## Proteome of human U937 monocytic lymphoma cells [1-330 of 7280]

U937 is a human histiocytic lymphoma cell line with monocyte-like features, often used to study myeloid signalling and cell death. The cells were used in a study of a PROTAC degrader that targets the kinase RIPK1 for destruction, and whole-cell lysates were profiled. RIPK1 is a scaffold and kinase that balances survival, inflammation and necroptotic death downstream of TNF and Toll-like receptors. This page combines all conditions into one overview of the cells' protein content.

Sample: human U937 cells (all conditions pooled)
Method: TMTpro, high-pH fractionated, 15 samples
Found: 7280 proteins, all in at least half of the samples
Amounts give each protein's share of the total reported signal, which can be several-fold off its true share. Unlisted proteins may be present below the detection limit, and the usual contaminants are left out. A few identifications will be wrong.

gene	name	share (%)
PRKDC	DNA-dependent protein kinase catalytic subunit	0.38
MKI67	Proliferation marker protein Ki-67	0.31
GAPDH	Glyceraldehyde-3-phosphate dehydrogenase	0.3
EEF2	Elongation factor 2	0.29
DYNC1H1	Cytoplasmic dynein 1 heavy chain 1	0.27
NCL	Nucleolin	0.26
HSPA8	Heat shock cognate 71 kDa protein	0.25
MYH9	Myosin-9	0.24
ENO1	Alpha-enolase	0.23
HSPA9	Stress-70 protein, mitochondrial	0.23
MACF1	Microtubule-actin cross-linking factor 1, isoforms 1/2/3/4/5	0.23
FASN	Fatty acid synthase	0.21
H4C1	Histone H4	0.21
HNRNPU	Heterogeneous nuclear ribonucleoprotein U	0.2
HSPD1	60 kDa heat shock protein, mitochondrial	0.2
STIP1	Stress-induced-phosphoprotein 1	0.18
PGK1	Phosphoglycerate kinase 1	0.18
PKM	Pyruvate kinase PKM	0.18
HNRNPA2B1	Heterogeneous nuclear ribonucleoproteins A2/B1	0.18
CALR	Calreticulin	0.17
HSPA5	Endoplasmic reticulum chaperone BiP	0.16
P4HB	Protein disulfide-isomerase	0.16
PRPF8	Pre-mRNA-processing-splicing factor 8	0.16
LMNB1	Lamin-B1	0.15
PDIA3	Protein disulfide-isomerase A3	0.15
LRPPRC	Leucine-rich PPR motif-containing protein, mitochondrial	0.15
MSN	Moesin	0.15
PARP1	Poly [ADP-ribose] polymerase 1	0.15
HSPA4	Heat shock 70 kDa protein 4	0.15
YARS1	Tyrosine--tRNA ligase, cytoplasmic	0.15
HNRNPM	Heterogeneous nuclear ribonucleoprotein M	0.15
TLN1	Talin-1	0.15
CLTC	Clathrin heavy chain 1	0.15
NPM1	Nucleophosmin	0.14
IQGAP1	Ras GTPase-activating-like protein IQGAP1	0.14
TPR	Nucleoprotein TPR	0.14
NUMA1	Nuclear mitotic apparatus protein 1	0.14
SPTAN1	Spectrin alpha chain, non-erythrocytic 1	0.14
AHNAK	Neuroblast differentiation-associated protein AHNAK	0.14
SLC3A2	Amino acid transporter heavy chain SLC3A2	0.14
CCT8	T-complex protein 1 subunit theta	0.14
TPI1	Triosephosphate isomerase	0.14
LCP1	Plastin-2	0.14
EPRS1	Bifunctional glutamate/proline--tRNA ligase	0.13
GCN1	Stalled ribosome sensor GCN1	0.13
UBA1	Ubiquitin-like modifier-activating enzyme 1	0.13
EEF1A1	Elongation factor 1-alpha 1	0.13
SNRNP200	U5 small nuclear ribonucleoprotein 200 kDa helicase	0.13
RRBP1	Ribosome-binding protein 1	0.13
CCT5	T-complex protein 1 subunit epsilon	0.13
CKAP5	Cytoskeleton-associated protein 5	0.13
TKT	Transketolase	0.13
SMC1A	Structural maintenance of chromosomes protein 1A	0.13
MYCBP2	E3 ubiquitin-protein ligase MYCBP2	0.13
NOLC1	Nucleolar and coiled-body phosphoprotein 1	0.12
EIF3A	Eukaryotic translation initiation factor 3 subunit A	0.12
XRCC6	X-ray repair cross-complementing protein 6	0.12
TOP2A	DNA topoisomerase 2-alpha	0.12
DDX21	Nucleolar RNA helicase 2	0.12
MTHFD1	C-1-tetrahydrofolate synthase, cytoplasmic	0.12
HSPH1	Heat shock protein 105 kDa	0.12
ACLY	ATP-citrate synthase	0.12
PLEC	Plectin	0.12
HUWE1	E3 ubiquitin-protein ligase HUWE1	0.12
VCP	Transitional endoplasmic reticulum ATPase	0.12
PYGL	Glycogen phosphorylase, liver form	0.12
SMC2	Structural maintenance of chromosomes protein 2	0.12
PPIA	Peptidyl-prolyl cis-trans isomerase A	0.12
ALDOA	Fructose-bisphosphate aldolase A	0.11
DNMT1	DNA (cytosine-5)-methyltransferase 1	0.11
FKBP4	Peptidyl-prolyl cis-trans isomerase FKBP4	0.11
FLNA	Filamin-A	0.11
HNRNPC	Heterogeneous nuclear ribonucleoproteins C1/C2	0.11
EIF4G1	Eukaryotic translation initiation factor 4 gamma 1	0.11
VCL	Vinculin	0.11
CCT3	T-complex protein 1 subunit gamma	0.11
ACTB	Actin, cytoplasmic 1	0.11
HSP90B1	Endoplasmin	0.11
TOP2B	DNA topoisomerase 2-beta	0.11
HSP90AA1	Heat shock protein HSP 90-alpha	0.11
PGD	6-phosphogluconate dehydrogenase, decarboxylating	0.11
KTN1	Kinectin	0.11
DHX9	ATP-dependent RNA helicase A	0.11
SMC3	Structural maintenance of chromosomes protein 3	0.1
CCT7	T-complex protein 1 subunit eta	0.1
SSB	Lupus La protein	0.1
RANBP2	E3 SUMO-protein ligase RanBP2	0.1
PDIA4	Protein disulfide-isomerase A4	0.1
RPL4	Large ribosomal subunit protein uL4	0.1
KHSRP	Far upstream element-binding protein 2	0.1
FLNB	Filamin-B	0.1
HNRNPL	Heterogeneous nuclear ribonucleoprotein L	0.1
LDHB	L-lactate dehydrogenase B chain	0.1
EEF1G	Elongation factor 1-gamma	0.1
IMMT	MICOS complex subunit MIC60	0.1
GPI	Glucose-6-phosphate isomerase	0.1
HYOU1	Hypoxia up-regulated protein 1	0.1
CFL1	Cofilin-1	0.1
NUDC	Nuclear migration protein nudC	0.1
PSMD2	26S proteasome non-ATPase regulatory subunit 2	0.1
HNRNPK	Heterogeneous nuclear ribonucleoprotein K	0.1
MDH2	Malate dehydrogenase, mitochondrial	0.099
MPO	Myeloperoxidase	0.098
SMC4	Structural maintenance of chromosomes protein 4	0.098
SPTBN1	Spectrin beta chain, non-erythrocytic 1	0.098
TCOF1	Treacle protein	0.096
XRCC5	X-ray repair cross-complementing protein 5	0.096
DDX46	Probable ATP-dependent RNA helicase DDX46	0.096
TOP1	DNA topoisomerase 1	0.096
KPNB1	Importin subunit beta-1	0.096
MAP4	Microtubule-associated protein 4	0.095
SND1	Staphylococcal nuclease domain-containing protein 1	0.095
PDCD6IP	Programmed cell death 6-interacting protein	0.094
SUPT16H	FACT complex subunit SPT16	0.094
RACK1	Small ribosomal subunit protein RACK1	0.092
DDB1	DNA damage-binding protein 1	0.092
LDHA	L-lactate dehydrogenase A chain	0.092
SF3B1	Splicing factor 3B subunit 1	0.091
COPA	Coatomer subunit alpha	0.091
GSTP1	Glutathione S-transferase P	0.091
UBR4	E3 ubiquitin-protein ligase UBR4	0.091
XPO1	Exportin-1	0.091
MDN1	Midasin	0.091
SMARCA5	SWI/SNF-related matrix-associated actin-dependent regulator of chromatin subfamily A member 5	0.09
CAP1	Adenylyl cyclase-associated protein 1	0.09
CANX	Calnexin	0.09
LARS1	Leucine--tRNA ligase, cytoplasmic	0.089
CCT6A	T-complex protein 1 subunit zeta	0.089
TPP2	Tripeptidyl-peptidase 2	0.088
ANXA6	Annexin A6	0.088
HMGB1	High mobility group protein B1	0.088
STMN1	Stathmin	0.088
NNT	NAD(P) transhydrogenase, mitochondrial	0.087
WDR1	WD repeat-containing protein 1	0.087
CCT4	T-complex protein 1 subunit delta	0.087
RPL3	Large ribosomal subunit protein uL3	0.087
CHD4	Chromodomain-helicase-DNA-binding protein 4	0.086
RPS3A	Small ribosomal subunit protein eS1	0.085
TARS1	Threonine--tRNA ligase 1, cytoplasmic	0.085
MDH1	Malate dehydrogenase, cytoplasmic	0.085
CAND1	Cullin-associated NEDD8-dissociated protein 1	0.084
GMPS	GMP synthase [glutamine-hydrolyzing]	0.084
SYNCRIP	Heterogeneous nuclear ribonucleoprotein Q	0.084
CORO1A	Coronin-1A	0.084
HSP90AB1	Heat shock protein HSP 90-beta	0.084
RAD50	DNA repair protein RAD50	0.083
SFPQ	Splicing factor, proline- and glutamine-rich	0.083
YWHAE	14-3-3 protein epsilon	0.083
PDCD11	Protein RRP5 homolog	0.083
RPN1	Dolichyl-diphosphooligosaccharide--protein glycosyltransferase subunit 1	0.083
TFRC	Transferrin receptor protein 1	0.083
BAZ1B	Tyrosine-protein kinase BAZ1B	0.082
ILF3	Interleukin enhancer-binding factor 3	0.082
PHGDH	D-3-phosphoglycerate dehydrogenase	0.082
CAD	Multifunctional protein CAD	0.081
EIF3B	Eukaryotic translation initiation factor 3 subunit B	0.081
PFN1	Profilin-1	0.081
H1-5	Histone H1.5	0.081
GTF2I	General transcription factor II-I	0.081
TRIM28	Transcription intermediary factor 1-beta	0.081
DIAPH1	Protein diaphanous homolog 1	0.08
TCP1	T-complex protein 1 subunit alpha	0.08
PDS5A	Sister chromatid cohesion protein PDS5 homolog A	0.079
CCT2	T-complex protein 1 subunit beta	0.079
PPIB	Peptidyl-prolyl cis-trans isomerase B	0.079
RCC2	Protein RCC2	0.079
YWHAZ	14-3-3 protein zeta/delta	0.079
HNRNPUL2	Heterogeneous nuclear ribonucleoprotein U-like protein 2	0.079
RPL7	Large ribosomal subunit protein uL30	0.079
SMCHD1	Structural maintenance of chromosomes flexible hinge domain-containing protein 1	0.078
EFTUD2	116 kDa U5 small nuclear ribonucleoprotein component	0.078
RPS2	Small ribosomal subunit protein uS5	0.078
RPL5	Large ribosomal subunit protein uL18	0.078
MSH6	DNA mismatch repair protein Msh6	0.078
DDX5	Probable ATP-dependent RNA helicase DDX5	0.078
SERBP1	SERPINE1 mRNA-binding protein 1	0.077
MCM3	DNA replication licensing factor MCM3	0.077
MATR3	Matrin-3	0.077
RPS3	Small ribosomal subunit protein uS3	0.077
COPB2	Coatomer subunit beta'	0.076
ARHGDIB	Rho GDP-dissociation inhibitor 2	0.076
EIF5B	Eukaryotic translation initiation factor 5B	0.076
CSE1L	Exportin-2	0.075
GARS1	Glycine--tRNA ligase	0.075
PSIP1	PC4 and SFRS1-interacting protein	0.075
CAT	Catalase	0.075
PCNA	Proliferating cell nuclear antigen	0.074
DDX3X	ATP-dependent RNA helicase DDX3X	0.074
VDAC1	Non-selective voltage-gated ion channel VDAC1	0.074
LAP3	Cytosol aminopeptidase	0.073
HNRNPA1	Heterogeneous nuclear ribonucleoprotein A1	0.073
TALDO1	Transaldolase	0.073
DDX1	ATP-dependent RNA helicase DDX1	0.073
HADHA	Trifunctional enzyme subunit alpha, mitochondrial	0.073
RPS6	Small ribosomal subunit protein eS6	0.072
SF3B3	Splicing factor 3B subunit 3	0.072
PHB2	Prohibitin-2	0.072
ITGB2	Integrin beta-2	0.071
DDX17	Probable ATP-dependent RNA helicase DDX17	0.071
ACTN4	Alpha-actinin-4	0.071
EIF3CL	Eukaryotic translation initiation factor 3 subunit C-like protein	0.071
PSMD1	26S proteasome non-ATPase regulatory subunit 1	0.071
GANAB	Neutral alpha-glucosidase AB	0.071
GART	Trifunctional purine biosynthetic protein adenosine-3	0.071
IARS1	Isoleucine--tRNA ligase, cytoplasmic	0.071
NONO	Non-POU domain-containing octamer-binding protein	0.071
MCM4	DNA replication licensing factor MCM4	0.07
AARS1	Alanine--tRNA ligase, cytoplasmic	0.07
NASP	Nuclear autoantigenic sperm protein	0.07
VARS1	Valine--tRNA ligase	0.07
SRSF1	Serine/arginine-rich splicing factor 1	0.07
PRRC2C	Protein PRRC2C	0.07
DOCK2	Dedicator of cytokinesis protein 2	0.069
IQGAP2	Ras GTPase-activating-like protein IQGAP2	0.069
THRAP3	Thyroid hormone receptor-associated protein 3	0.069
MCM6	DNA replication licensing factor MCM6	0.068
PSMC2	26S proteasome regulatory subunit 7	0.068
GOT2	Aspartate aminotransferase, mitochondrial	0.068
SMARCC1	SWI/SNF complex subunit SMARCC1	0.068
TOMM70	Mitochondrial import receptor subunit TOM70	0.068
CAPZB	F-actin-capping protein subunit beta	0.068
VPS13C	Intermembrane lipid transfer protein VPS13C	0.068
NCAPD2	Condensin complex subunit 1	0.068
TUFM	Elongation factor Tu, mitochondrial	0.067
PLCG2	1-phosphatidylinositol 4,5-bisphosphate phosphodiesterase gamma-2	0.067
NAA15	N-alpha-acetyltransferase 15, NatA auxiliary subunit	0.067
NUP93	Nuclear pore complex protein Nup93	0.067
ATP5F1A	ATP synthase F(1) complex subunit alpha, mitochondrial	0.067
PGM1	Phosphoglucomutase-1	0.066
RPL6	Large ribosomal subunit protein eL6	0.066
MYO18A	Unconventional myosin-XVIIIa	0.066
IDH2	Isocitrate dehydrogenase [NADP], mitochondrial	0.066
MYBBP1A	Myb-binding protein 1A	0.066
IPO5	Importin-5	0.066
CSDE1	Cold shock domain-containing protein E1	0.065
HSPE1	10 kDa heat shock protein, mitochondrial	0.065
RPS4X	Small ribosomal subunit protein eS4, X isoform	0.065
EEA1	Early endosome antigen 1	0.065
CNOT1	CCR4-NOT transcription complex subunit 1	0.065
AK2	Adenylate kinase 2, mitochondrial	0.065
UPF1	Regulator of nonsense transcripts 1	0.065
HK1	Hexokinase-1	0.065
NSF	Vesicle-fusing ATPase	0.064
KIF5B	Kinesin-1 heavy chain	0.064
DNAJC7	DnaJ homolog subfamily C member 7	0.064
UBR5	E3 ubiquitin-protein ligase UBR5	0.064
DHX15	ATP-dependent RNA helicase DHX15	0.064
POLD1	DNA polymerase delta catalytic subunit	0.064
SF3B2	Splicing factor 3B subunit 2	0.063
USP9X	Ubiquitin carboxyl-terminal hydrolase 9X	0.063
GDI2	Rab GDP dissociation inhibitor beta	0.063
RPL7A	Large ribosomal subunit protein eL8	0.063
ACO2	Aconitate hydratase, mitochondrial	0.062
NARS1	Asparagine--tRNA ligase, cytoplasmic	0.062
MCM2	DNA replication licensing factor MCM2	0.062
NPEPPS	Puromycin-sensitive aminopeptidase	0.062
DARS1	Aspartate--tRNA ligase, cytoplasmic	0.062
SON	Protein SON	0.062
IMPDH2	Inosine-5'-monophosphate dehydrogenase 2	0.062
HSD17B4	Peroxisomal multifunctional enzyme type 2	0.062
GLG1	Golgi apparatus protein 1	0.061
NUP205	Nuclear pore complex protein Nup205	0.061
CCAR2	Cell cycle and apoptosis regulator protein 2	0.061
PA2G4	Proliferation-associated protein 2G4	0.061
BZW2	eIF5-mimic protein 1	0.061
PPM1G	Protein phosphatase 1G	0.061
MTREX	Exosome RNA helicase MTR4	0.061
RPS9	Small ribosomal subunit protein uS4	0.061
YBX1	Y-box-binding protein 1	0.061
HDLBP	Vigilin	0.06
MDC1	Mediator of DNA damage checkpoint protein 1	0.06
PGM2	Phosphopentomutase	0.059
DNM1L	Dynamin-1-like protein	0.059
RPS10	Small ribosomal subunit protein eS10	0.059
VDAC2	Non-selective voltage-gated ion channel VDAC2	0.059
QARS1	Glutamine--tRNA ligase	0.059
H1-2	Histone H1.2	0.059
RPL23A	Large ribosomal subunit protein uL23	0.059
PDIA6	Protein disulfide-isomerase A6	0.059
IDE	Insulin-degrading enzyme	0.059
AHCY	Adenosylhomocysteinase	0.058
KARS1	Lysine--tRNA ligase	0.058
SHMT2	Serine hydroxymethyltransferase, mitochondrial	0.058
RIF1	Telomere-associated protein RIF1	0.058
RPS11	Small ribosomal subunit protein uS17	0.058
ADAR	Double-stranded RNA-specific adenosine deaminase	0.058
EIF4G2	Eukaryotic translation initiation factor 4 gamma 2	0.058
EIF5	Eukaryotic translation initiation factor 5	0.058
CLIC1	Chloride intracellular channel protein 1	0.058
OPA1	Dynamin-like GTPase OPA1, mitochondrial	0.058
POLR2A	DNA-directed RNA polymerase II subunit RPB1	0.058
ACO1	Cytoplasmic aconitate hydratase	0.058
RPA1	Replication protein A 70 kDa DNA-binding subunit	0.058
PAICS	Bifunctional phosphoribosylaminoimidazole carboxylase/phosphoribosylaminoimidazole succinocarboxamide synthetase	0.057
KIF11	Kinesin-like protein KIF11	0.057
SLC25A3	Solute carrier family 25 member 3	0.057
RPL28	Large ribosomal subunit protein eL28	0.057
COPB1	Coatomer subunit beta	0.057
RPS19	Small ribosomal subunit protein eS19	0.057
EIF3L	Eukaryotic translation initiation factor 3 subunit L	0.057
PTPN6	Tyrosine-protein phosphatase non-receptor type 6	0.057
FH	Fumarate hydratase, mitochondrial	0.056
RPS16	Small ribosomal subunit protein uS9	0.056
RPS18	Small ribosomal subunit protein uS13	0.056
PSMC1	26S proteasome regulatory subunit 4	0.056
MACROH2A1	Core histone macro-H2A.1	0.056
ABCE1	ATP-binding cassette sub-family E member 1	0.056
PPA1	Inorganic pyrophosphatase	0.055
PSMC3	26S proteasome regulatory subunit 6A	0.055
RFC1	Replication factor C subunit 1	0.055
PRPF6	Pre-mRNA-processing factor 6	0.055
GOLGB1	Golgin subfamily B member 1	0.055
PREP	Prolyl endopeptidase	0.055
LMNB2	Lamin-B2	0.055
EIF2A	Eukaryotic translation initiation factor 2A	0.055
SF3A1	Splicing factor 3A subunit 1	0.055
ABCF1	ATP-binding cassette sub-family F member 1	0.055
UTRN	Utrophin	0.055
ARHGEF1	Rho guanine nucleotide exchange factor 1	0.054
UBTF	Nucleolar transcription factor 1	0.054
SRRM2	Serine/arginine repetitive matrix protein 2	0.054
BCAP31	B-cell receptor-associated protein 31	0.054
EIF2S1	Eukaryotic translation initiation factor 2 subunit 1	0.054
RPLP2	Large ribosomal subunit protein P2	0.054
TAGLN2	Transgelin-2	0.054
PSME1	Proteasome activator complex subunit 1	0.054
HCFC1	Host cell factor 1	0.054
THOC2	THO complex subunit 2	0.054
RUVBL2	RuvB-like 2	0.053
RAN	GTP-binding nuclear protein Ran	0.053

The top is led by glycolytic enzymes such as GAPDH, ENO1, PGK1, PKM and TPI1, chaperones of the cytosol, ER and mitochondria, and RNA-processing proteins like nucleolin and hnRNPs, as expected for a fast-growing cell line. The proliferation marker Ki-67 and the DNA repair kinase DNA-PKcs rank very high, in keeping with dividing cells, although very large proteins such as these, dynein heavy chain and MACF1 may be favoured by ranking on summed peptide signal. The leukocyte actin-bundling protein plastin-2 reflects the haematopoietic origin of the line.